Title: Arabidopsis thaliana NSN1 – Guanine nucleotide-binding protein-like NSN1

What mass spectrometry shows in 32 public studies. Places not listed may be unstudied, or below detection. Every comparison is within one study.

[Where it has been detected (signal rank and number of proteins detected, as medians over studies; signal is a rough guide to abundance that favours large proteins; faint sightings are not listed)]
- mature pollen [no. 780 of 3700 (1 study)]
- embryo [no. 740 of 1900 (1 study)]
- whole plant [no. 2200 of 6500 (3 studies, 1800 to 2400)]
- cultured cells [no. 2100 of 5100 (2 studies, 1400 to 2800)]
- root [no. 2600 of 6200 (4 studies, 1000 to 3500)]
- cell suspension culture [no. 2400 of 4800 (1 study)]
- seed [no. 3100 of 7800 (1 study)]
- seedling [no. 2700 of 5400 (6 studies, 1500 to 3600)]

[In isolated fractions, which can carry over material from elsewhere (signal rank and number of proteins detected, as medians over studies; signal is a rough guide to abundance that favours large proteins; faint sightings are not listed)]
- root, plasma membrane [no. 400 of 4800 (1 study)]
- cultured cells, clathrin-coated vesicles [no. 670 of 3400 (1 study)]
- leaf, cell wall [no. 670 of 2300 (1 study)]
- cell suspension culture, soluble fraction [no. 1200 of 6000 (1 study)]

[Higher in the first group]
- Arabidopsis thaliana suspension cell cultures; phosphate vs phosphate-starved: 5.6x (n=4)
- Arabidopsis thaliana suspension cell cultures; phosphite vs phosphate-starved: 3.1x (n=4)
- Arabidopsis thaliana suspension cell cultures; phosphate vs phosphite: 1.8x (n=4)
- leaves of mature rosette of Arabidopsis thaliana; ciaf1-1 mutant vs wild type Col-0: 1.4x (n=2)
- seeds of Arabidopsis thaliana accession Col-0; imbibed (48 h) vs after-ripened seeds, monosomal fraction: 5.6x (n=3)
- seeds of Arabidopsis thaliana accession Col-0; imbibed (48 h) vs freshly harvested seeds, polysomal fraction: 5.1x (n=3)
- shoots of 14-day-old Arabidopsis thaliana seedlings grown on MS Gelzan plates; proUBQ10::sfGFP-MfnG (OMY-producing) vs wild type: 1.6x (n=3)

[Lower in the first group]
- seeds of Arabidopsis thaliana Col-0; 72 h vs 48 h after imbibition: 2.3x (n=3)
- seeds of Arabidopsis thaliana accession Cvi-0 vs seeds of Arabidopsis thaliana accession Col-0; Cvi-0 vs Col-0, imbibed seeds, monosomal fraction: 13x (n=3)
- 3-day-old Arabidopsis thaliana seedlings; heterozygous uS10c deletion vs wild type: 4.5x (n=3)
- Arabidopsis thaliana cell suspension cultures; light-grown vs dark-grown: 1.6x (n=4)
- Arabidopsis thaliana Col-0 plants; nitrogen starvation vs control with nitrogen: 1.8x (n=4)
- Arabidopsis thaliana plants; carbon starvation vs control with carbon, in atg5 knockout: quantified only in atg5 control (n=4)
- Arabidopsis thaliana plants; nitrogen starvation vs control with nitrogen, in atg5 knockout: 1.5x (n=4)
- Arabidopsis thaliana plants; nitrogen starvation vs control with nitrogen, in atg7 knockout: 2x (n=4)
- Arabidopsis thaliana plants; nitrogen starvation vs control with nitrogen, in atg8 nine-gene mutant: 1.7x (n=4)

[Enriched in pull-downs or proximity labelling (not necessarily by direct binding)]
- anti-GFP pull-downs from nuclear extracts of induced inflorescences of Arabidopsis thaliana pSPL:SPL-GFP pAP1:AP1-GR ap1 cal plants at 9 days after induction vs nuclear extracts of induced inflorescences of Arabidopsis thaliana pSPL:SPL-GFP pAP1:AP1-GR ap1 cal plants at 9 days after induction; SPL-GFP anti-GFP pull-down vs input: 3.6x (n=4)
- anti-GFP pull-downs from nuclei-enriched extracts of leaves of transgenic Arabidopsis thaliana plants; TRB1-GFP pull-down vs EDS1-GFP background control: 2.3x (n=3)
- streptavidin pull-downs from roots of Arabidopsis thaliana seedlings fed biotin; CASP1-TurboID vs plasma membrane TurboID (SYP122): quantified only in CASP1-TurboID (n=3)
- streptavidin pull-downs from 10-day-old Arabidopsis thaliana seedlings; SR45-TurboID vs TurboID-YFP control: 4.1x (n=3)
- streptavidin pull-downs from 7-day-old Arabidopsis thaliana seedlings expressing TurboID-Venus-ROP6 vs streptavidin pull-downs from 7-day-old Arabidopsis thaliana seedlings expressing TurboID-YFP; TurboID-ROP6 pull-down vs TurboID-YFP alone, both IAA-treated: 4.4x (n=3)